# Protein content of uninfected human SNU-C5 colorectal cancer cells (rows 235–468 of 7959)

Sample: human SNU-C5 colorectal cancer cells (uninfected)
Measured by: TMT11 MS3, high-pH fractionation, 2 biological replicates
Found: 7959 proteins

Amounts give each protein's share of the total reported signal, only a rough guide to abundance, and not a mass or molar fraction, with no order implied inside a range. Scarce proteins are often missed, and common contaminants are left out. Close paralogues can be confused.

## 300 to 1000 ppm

| Gene | Description |
| --- | --- |
| ABCE1 | ATP-binding cassette sub-family E member 1 |
| ABCF2 | ATP-binding cassette sub-family F member 2 |
| ACACA | Acetyl-CoA carboxylase 1 |
| ACIN1 | Apoptotic chromatin condensation inducer in the nucleus |
| AIMP1 | Aminoacyl tRNA synthase complex-interacting multifunctional protein 1 |
| ALDH18A1 | Delta-1-pyrroline-5-carboxylate synthase |
| ANXA3 | Annexin A3 |
| ANXA5 | Annexin A5 |
| API5 | Apoptosis inhibitor 5 |
| ARCN1 | Coatomer subunit delta |
| ASNS | Asparagine synthetase [glutamine-hydrolyzing] |
| BCLAF1 | Bcl-2-associated transcription factor 1 |
| CALB2 | Calretinin |
| CAPN1 | Calpain-1 catalytic subunit |
| CAPZB | F-actin-capping protein subunit beta |
| CARS1 | Cysteine--tRNA ligase, cytoplasmic |
| CAST | Calpastatin |
| CCAR2 | Cell cycle and apoptosis regulator protein 2 |
| CCT6A | T-complex protein 1 subunit zeta |
| CDK1 | Cyclin-dependent kinase 1 |
| CLIC1 | Chloride intracellular channel protein 1 |
| CNN2 | Calponin-2 |
| CNOT1 | CCR4-NOT transcription complex subunit 1 |
| COPG1 | Coatomer subunit gamma-1 |
| CORO1C | Coronin-1C |
| CPNE3 | Copine-3 |
| CS | Citrate synthase, mitochondrial |
| CSDE1 | Cold shock domain-containing protein E1 |
| CTNND1 | Catenin delta-1 |
| DDX17 | Probable ATP-dependent RNA helicase DDX17 |
| DDX3X | ATP-dependent RNA helicase DDX3X |
| DDX42 | ATP-dependent RNA helicase DDX42 |
| DHX30 | ATP-dependent RNA helicase DHX30 |
| DIDO1 | Death-inducer obliterator 1 |
| DKC1 | H/ACA ribonucleoprotein complex subunit DKC1 |
| DNAJA1 | DnaJ homolog subfamily A member 1 |
| DNAJA2 | DnaJ homolog subfamily A member 2 |
| DNAJB1 | DnaJ homolog subfamily B member 1 |
| DNM1L | Dynamin-1-like protein |
| DNMT1 | DNA (cytosine-5)-methyltransferase 1 |
| DST | Dystonin |
| DYNC1LI1 | Cytoplasmic dynein 1 light intermediate chain 1 |
| ECPAS | Proteasome adapter and scaffold protein ECM29 |
| EEF1B2 | Elongation factor 1-beta |
| EEF1D | Elongation factor 1-delta |
| EFTUD2 | 116 kDa U5 small nuclear ribonucleoprotein component |
| EGFR | Epidermal growth factor receptor |
| EHD1 | EH domain-containing protein 1 |
| EIF2A | Eukaryotic translation initiation factor 2A |
| EIF2S2 | Eukaryotic translation initiation factor 2 subunit 2 |
| EIF2S3 | Eukaryotic translation initiation factor 2 subunit 3 |
| EIF3CL | Eukaryotic translation initiation factor 3 subunit C-like protein |
| EIF3I | Eukaryotic translation initiation factor 3 subunit I |
| EIF4B | Eukaryotic translation initiation factor 4B |
| EIF5A | Eukaryotic translation initiation factor 5A-1 |
| EPB41L2 | Band 4.1-like protein 2 |
| EPHA2 | Ephrin type-A receptor 2 |
| ETF1 | Eukaryotic peptide chain release factor subunit 1 |
| EVPL | Envoplakin |
| EXOSC10 | Exosome complex component 10 |
| FAM120A | Constitutive coactivator of PPAR-gamma-like protein 1 |
| FARSB | Phenylalanine--tRNA ligase beta subunit |
| FBL | rRNA 2'-O-methyltransferase fibrillarin |
| FH | Fumarate hydratase, mitochondrial |
| FSCN1 | Fascin |
| G3BP1 | Ras GTPase-activating protein-binding protein 1 |
| GANAB | Neutral alpha-glucosidase AB |
| GAPVD1 | GTPase-activating protein and VPS9 domain-containing protein 1 |
| GDA | Guanine deaminase |
| GDI2 | Rab GDP dissociation inhibitor beta |
| GEMIN5 | Gem-associated protein 5 |
| GLOD4 | Glyoxalase domain-containing protein 4 |
| GLRX3 | Glutaredoxin-3 |
| GMPS | GMP synthase [glutamine-hydrolyzing] |
| GOLGA4 | Golgin subfamily A member 4 |
| GOLGB1 | Golgin subfamily B member 1 |
| GPI | Glucose-6-phosphate isomerase |
| GTPBP4 | GTP-binding protein 4 |
| H1-3 | Histone H1.3 |
| H1-4 | Histone H1.4 |
| H2BC12L | Histone H2B type F-S |
| HADHA | Trifunctional enzyme subunit alpha, mitochondrial |
| HADHB | Trifunctional enzyme subunit beta, mitochondrial |
| HCFC1 | Host cell factor 1 |
| HEATR1 | HEAT repeat-containing protein 1 |
| HK1 | Hexokinase-1 |
| HMGA1 | High mobility group protein HMG-I/HMG-Y |
| HMGB1 | High mobility group protein B1 |
| HNRNPD | Heterogeneous nuclear ribonucleoprotein D0 |
| HNRNPL | Heterogeneous nuclear ribonucleoprotein L |
| HNRNPR | Heterogeneous nuclear ribonucleoprotein R |
| HNRNPUL2 | Heterogeneous nuclear ribonucleoprotein U-like protein 2 |
| HP1BP3 | Heterochromatin protein 1-binding protein 3 |
| HSD17B4 | Peroxisomal multifunctional enzyme type 2 |
| HSPA1B | Heat shock 70 kDa protein 1B |
| HSPA4L | Heat shock 70 kDa protein 4L |
| HSPH1 | Heat shock protein 105 kDa |
| HTATSF1 | 17S U2 SnRNP complex component HTATSF1 |
| IARS2 | Isoleucine--tRNA ligase, mitochondrial |
| IDE | Insulin-degrading enzyme |
| IMMT | MICOS complex subunit MIC60 |
| IMPDH2 | Inosine-5'-monophosphate dehydrogenase 2 |
| KARS1 | Lysine--tRNA ligase |
| KPNB1 | Importin subunit beta-1 |
| LAP3 | Cytosol aminopeptidase |
| LETM1 | Mitochondrial proton/calcium exchanger protein |
| LMNB2 | Lamin-B2 |
| LRRC59 | Leucine-rich repeat-containing protein 59 |
| LRRFIP1 | Leucine-rich repeat flightless-interacting protein 1 |
| LTA4H | Leukotriene A-4 hydrolase |
| MACROH2A1 | Core histone macro-H2A.1 |
| MARS1 | Methionine--tRNA ligase, cytoplasmic |
| MATR3 | Matrin-3 |
| MCM2 | DNA replication licensing factor MCM2 |
| MCM5 | DNA replication licensing factor MCM5 |
| MDH1 | Malate dehydrogenase, cytoplasmic |
| MDN1 | Midasin |
| MSH6 | DNA mismatch repair protein Msh6 |
| MTHFD1L | Monofunctional C1-tetrahydrofolate synthase, mitochondrial |
| MTREX | Exosome RNA helicase MTR4 |
| MVP | Major vault protein |
| MYO1C | Unconventional myosin-Ic |
| NARS1 | Asparagine--tRNA ligase, cytoplasmic |
| NCAPD2 | Condensin complex subunit 1 |
| NCKAP1 | Nck-associated protein 1 |
| NIBAN2 | Protein Niban 2 |
| NNT | NAD(P) transhydrogenase, mitochondrial |
| NOP56 | Nucleolar protein 56 |
| NOP58 | Nucleolar protein 58 |
| NSF | Vesicle-fusing ATPase |
| NUP155 | Nuclear pore complex protein Nup155 |
| NUP98 | Nuclear pore complex protein Nup98-Nup96 |
| OLA1 | Obg-like ATPase 1 |
| OPA1 | Dynamin-like GTPase OPA1, mitochondrial |
| PABPC1 | Polyadenylate-binding protein 1 |
| PAICS | Bifunctional phosphoribosylaminoimidazole carboxylase/phosphoribosylaminoimidazole succinocarboxamide synthetase |
| PDS5A | Sister chromatid cohesion protein PDS5 homolog A |
| PFKP | ATP-dependent 6-phosphofructokinase, platelet type |
| PGD | 6-phosphogluconate dehydrogenase, decarboxylating |
| PGM1 | Phosphoglucomutase-1 |
| PHGDH | D-3-phosphoglycerate dehydrogenase |
| PNN | Pinin |
| PNPT1 | Polyribonucleotide nucleotidyltransferase 1, mitochondrial |
| POLR1A | DNA-directed RNA polymerase I subunit RPA1 |
| POLR2A | DNA-directed RNA polymerase II subunit RPB1 |
| PPA1 | Inorganic pyrophosphatase |
| PRDX3 | Thioredoxin-dependent peroxide reductase, mitochondrial |
| PREP | Prolyl endopeptidase |
| PRKCSH | Glucosidase 2 subunit beta |
| PRMT5 | Protein arginine N-methyltransferase 5 |
| PRPF6 | Pre-mRNA-processing factor 6 |
| PSAT1 | Phosphoserine aminotransferase |
| PSIP1 | PC4 and SFRS1-interacting protein |
| PSMA6 | Proteasome subunit alpha type-6 |
| PSMC1 | 26S proteasome regulatory subunit 4 |
| PSMC2 | 26S proteasome regulatory subunit 7 |
| PSMC3 | 26S proteasome regulatory subunit 6A |
| PSMC4 | 26S proteasome regulatory subunit 6B |
| PSMC6 | 26S proteasome regulatory subunit 10B |
| PSMD3 | 26S proteasome non-ATPase regulatory subunit 3 |
| PSME1 | Proteasome activator complex subunit 1 |
| PTPN1 | Tyrosine-protein phosphatase non-receptor type 1 |
| PYGB | Glycogen phosphorylase, brain form |
| QARS1 | Glutamine--tRNA ligase |
| RAB7A | Ras-related protein Rab-7a |
| RACK1 | Small ribosomal subunit protein RACK1 |
| RAN | GTP-binding nuclear protein Ran |
| RANGAP1 | Ran GTPase-activating protein 1 |
| RARS1 | Arginine--tRNA ligase, cytoplasmic |
| RBM14 | RNA-binding protein 14 |
| RBM28 | RNA-binding protein 28 |
| RBM39 | RNA-binding protein 39 |
| RCC2 | Protein RCC2 |
| RECQL | ATP-dependent DNA helicase Q1 |
| RNPEP | Aminopeptidase B |
| ROCK2 | Rho-associated protein kinase 2 |
| RPA1 | Replication protein A 70 kDa DNA-binding subunit |
| RPL12 | Large ribosomal subunit protein uL11 |
| RPL13A | Large ribosomal subunit protein uL13 |
| RPL17 | Large ribosomal subunit protein uL22 |
| RPL18A | Large ribosomal subunit protein eL20 |
| RPL21 | Large ribosomal subunit protein eL21 |
| RPL5 | Large ribosomal subunit protein uL18 |
| RPN1 | Dolichyl-diphosphooligosaccharide--protein glycosyltransferase subunit 1 |
| RPS12 | Small ribosomal subunit protein eS12 |
| RPS16 | Small ribosomal subunit protein uS9 |
| RPS17 | Small ribosomal subunit protein eS17 |
| RPS18 | Small ribosomal subunit protein uS13 |
| RPS19 | Small ribosomal subunit protein eS19 |
| RPS4X | Small ribosomal subunit protein eS4, X isoform |
| RPSA | Small ribosomal subunit protein uS2 |
| RRM1 | Ribonucleoside-diphosphate reductase large subunit |
| RTCB | RNA-splicing ligase RtcB homolog |
| RTRAF | RNA transcription, translation and transport factor protein |
| RUVBL1 | RuvB-like 1 |
| RUVBL2 | RuvB-like 2 |
| S100A6 | Protein S100-A6 |
| SEC31A | Protein transport protein Sec31A |
| SEPTIN7 | Septin-7 |
| SF3A1 | Splicing factor 3A subunit 1 |
| SF3A3 | Splicing factor 3A subunit 3 |
| SH3KBP1 | SH3 domain-containing kinase-binding protein 1 |
| SLC25A24 | Mitochondrial adenyl nucleotide antiporter SLC25A24 |
| SLC3A2 | Amino acid transporter heavy chain SLC3A2 |
| SMARCA5 | SWI/SNF-related matrix-associated actin-dependent regulator of chromatin subfamily A member 5 |
| SMCHD1 | Structural maintenance of chromosomes flexible hinge domain-containing protein 1 |
| SON | Protein SON |
| SRP54 | Signal recognition particle subunit SRP54 |
| SRP68 | Signal recognition particle subunit SRP68 |
| SRP72 | Signal recognition particle subunit SRP72 |
| SRRM2 | Serine/arginine repetitive matrix protein 2 |
| SRRT | Serrate RNA effector molecule homolog |
| SRSF1 | Serine/arginine-rich splicing factor 1 |
| SSRP1 | FACT complex subunit SSRP1 |
| ST13 | Hsc70-interacting protein |
| STMN1 | Stathmin |
| STRAP | Serine-threonine kinase receptor-associated protein |
| SYNE2 | Nesprin-2 |
| TAGLN2 | Transgelin-2 |
| TES | Testin |
| TJP2 | Tight junction protein 2 |
| TP53BP1 | TP53-binding protein 1 |
| TPT1 | Translationally-controlled tumor protein |
| TRAP1 | Heat shock protein 75 kDa, mitochondrial |
| UBTF | Nucleolar transcription factor 1 |
| UGGT1 | UDP-glucose:glycoprotein glucosyltransferase 1 |
| UNC45A | Protein unc-45 homolog A |
| UPF1 | Regulator of nonsense transcripts 1 |
| USO1 | General vesicular transport factor p115 |
| UTP20 | Small subunit processome component 20 homolog |
| VDAC1 | Non-selective voltage-gated ion channel VDAC1 |
| XRN2 | 5'-3' exoribonuclease 2 |
| YWHAE | 14-3-3 protein epsilon |
| ZFR | Zinc finger RNA-binding protein |